**Mus musculus Ttyh1 (Protein tweety homolog 1) [Q9D3A9]**

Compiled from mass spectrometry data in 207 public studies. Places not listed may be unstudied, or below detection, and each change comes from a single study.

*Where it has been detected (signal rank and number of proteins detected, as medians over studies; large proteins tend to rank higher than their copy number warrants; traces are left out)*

cortical GFP-negative cells; rank 380 of 4700 (1 study)
dentate gyrus; rank 640 of 3800 (2 studies, 430 to 850)
corpus callosum; rank 780 of 5100 (2 studies, 550 to 1000)
medial prefrontal cortex; rank 570 of 2400 (1 study)
cortex; rank 770 of 4200 (3 studies, 200 to 1100)
hypothalamus; rank 850 of 5000 (8 studies, middle half 670 to 1600)
brainstem; rank 860 of 5000 (2 studies, 640 to 1100)
striatum; rank 940 of 4700 (9 studies, middle half 840 to 1300)
hippocampus; rank 870 of 4100 (41 studies, middle half 720 to 1200)
brain; rank 990 of 5100 (41 studies, middle half 810 to 1600)
cerebral cortex; rank 1000 of 5000 (13 studies, middle half 860 to 1400)
cerebellum; rank 980 of 3600 (11 studies, middle half 900 to 2000)
circle of Willis; rank 1100 of 4000 (1 study)
retina; rank 1200 of 4500 (11 studies, middle half 1100 to 1300)
spinal cord; rank 1000 of 3400 (4 studies, 630 to 1600)
pancreas; rank 1600 of 7900 (1 study)
neural retina; rank 1500 of 6200 (2 studies, 830 to 2100)
hippocampal slice culture; rank 810 of 1800 (1 study)
ventral mesencephalon; rank 740 of 1500 (1 study)
primary neurons; rank 1900 of 9200 (1 study)
caudate putamen; rank 750 of 1500 (1 study)
dorsal root ganglion; rank 1800 of 7900 (3 studies, 1100 to 3700)
thalamus; rank 1500 of 5200 (2 studies, 760 to 2200)
medial forebrain bundle; rank 800 of 1500 (1 study)
nucleus accumbens; rank 890 of 1500 (3 studies, 840 to 910)
forebrain; rank 1600 of 4700 (2 studies, 850 to 2400)
hippocampal CA pyramidal cell layer; rank 1500 of 3800 (1 study)
frontal cortex; rank 1800 of 5400 (2 studies, 1200 to 2400)
mixed forebrain culture; rank 1400 of 3300 (1 study)
Purkinje cells; rank 1400 of 2600 (1 study)
hippocampal neurons; rank 2400 of 7300 (2 studies, 1400 to 3300)
astrocytes; rank 2400 of 6800 (2 studies, 640 to 4200)
dentate gyrus granule cell layer; rank 1800 of 3700 (1 study)
prefrontal cortex; rank 2300 of 5600 (4 studies, 1700 to 2700)
olfactory bulb; rank 1900 of 3600 (3 studies, 1900 to 3700)
hippocampal graft (Homo sapiens with Mus musculus); rank 2800 of 7600 (1 study)
cortical neurons; rank 2500 of 5400 (4 studies, 1100 to 3500)
cortico-hippocampal neurons; rank 2100 of 3800 (1 study)
spinal cord stem cell cultures; rank 2500 of 4900 (1 study)
MIN6 cells; rank 3600 of 8300 (1 study)
ventral tegmental area; rank 2300 of 3200 (1 study)
sciatic nerve; rank 3300 of 6700 (2 studies, 2500 to 4000)
brain endothelial cells; rank 3100 of 5500 (3 studies, 1900 to 3900)
cultured hippocampal neurons; rank 3000 of 4400 (1 study)
microglia; rank 4000 of 6300 (5 studies, 3600 to 5100)
kidney; rank 5700 of 11000 (1 study)

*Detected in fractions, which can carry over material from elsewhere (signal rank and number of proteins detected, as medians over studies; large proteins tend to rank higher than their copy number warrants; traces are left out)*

brain, extracellular vesicles; rank 120 of 1300 (3 studies, 93 to 130)
brain, mitochondria; rank 200 of 1900 (1 study)
cerebral cortex, synaptosomes; rank 470 of 8100 (1 study)
cerebral cortex, synaptoneurosomes; rank 470 of 5500 (2 studies, 380 to 560)
cerebellum, synaptic membranes; rank 370 of 3000 (1 study)
striatum, synaptosomes; rank 620 of 7800 (1 study)
hippocampus, synaptosomes; rank 490 of 4800 (5 studies, 420 to 1400)
hippocampus, P2 membrane fraction; rank 430 of 2900 (1 study)
striatum synaptosomes, synaptosomes; rank 420 of 2500 (1 study)
hippocampus, synaptic membranes; rank 460 of 2900 (1 study)
frontal cortex, synaptosomes; rank 460 of 2800 (1 study)
striatum, synaptic membranes; rank 440 of 2700 (2 studies, 370 to 520)
hippocampus, FACS-sorted mossy fiber synaptosomes; rank 450 of 2400 (1 study)
prefrontal cortex, synaptic membranes; rank 540 of 3100 (1 study)
brain, membranes; rank 650 of 3900 (3 studies, 450 to 1000)
synaptosomes; rank 600 of 3000 (1 study)
forebrain, integral membranes; rank 530 of 1900 (1 study)
brain, synaptic vesicles; rank 680 of 3100 (1 study)
hippocampus, autophagic vesicles; rank 530 of 1800 (1 study)
retina, membranes; rank 840 of 4200 (1 study)
cerebral cortex, cytosol; rank 1200 of 8200 (1 study)
brain and spinal cord, myelin; rank 920 of 4400 (1 study)
brain, synaptoneurosomes; rank 970 of 4300 (1 study)
brain microvessels, microvascular fragments; rank 1500 of 9100 (1 study)
cortical neuron neurites, neurites; rank 1100 of 4500 (1 study)
hippocampus, cytosol; rank 1600 of 7800 (1 study)

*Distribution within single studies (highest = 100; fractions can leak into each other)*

brain 100, liver 15, kidney 14
brain 100, liver 24, kidney 20
brain 100
dorsal spinal cord 100, dorsal root ganglion 59, sciatic nerve 47, paw skin 7
frontal cortex 100, hippocampus 77, cerebellum 67, striatum 57, down to olfactory bulb 46

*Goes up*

4 weeks vs 1 week of age — brain of C57BL/6J mice — 4.5× (n=9)
oxaliplatin (50 uM, 48 h) vs vehicle — cultured dorsal root ganglion explants of adult wild-type mice — 1.5× (n=4)
APP NL-G-F knock-in vs wild type, 12 months old — CD11b-positive microglia isolated from cerebrum of mice — 2.2× (n=3)
Cln3Δex7/8 homozygous vs control, at 12 months of age — acutely isolated (CD11b MACS) microglia from mice — 1.7× (n=4)

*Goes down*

14-week-old vs 4-week-old females — sciatic nerve of C57BL/6J mice — quantified only in female 4 wk (n=3)

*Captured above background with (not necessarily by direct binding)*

light irradiation (50 mA) vs 0 mA — biotin-labeled proteins enriched from mouse cerebellum after in vivo photo-proximity labeling with GRID2 nanobody Nb381-DBF and labeling reagent 2 — 4.1× (n=2)

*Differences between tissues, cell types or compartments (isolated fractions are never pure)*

brain capillary fraction vs whole brain lysate — Mus musculus — 2.5× lower (n=4)
isolated brain endothelial cells vs full brain tissue — Mus musculus — 8.6× lower (n=4)
cerebellum vs frontal cortex — Mus musculus — 1.5× lower (n=8)
dorsal spinal cord vs dorsal root ganglia — Mus musculus — 1.7× higher (n=6)
kidney vs brain — Mus musculus — 7.1× lower (n=2)
kidney vs brain — Mus musculus — 5.1× lower (n=2)
liver vs brain — Mus musculus — 6.7× lower (n=2)
liver vs brain — Mus musculus — 4.3× lower (n=2)
outer nuclear layer vs photoreceptor segments, in control mice — Mus musculus — 4.3× higher (n=6)

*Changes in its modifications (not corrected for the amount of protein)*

S449 phosphorylation (Q9D3A9): pilocarpine-induced status epilepticus vs mock treatment, both 24 h after, diazepam given to both — hippocampus of adult male C57BL/6N mice — 1.3× higher (n=4)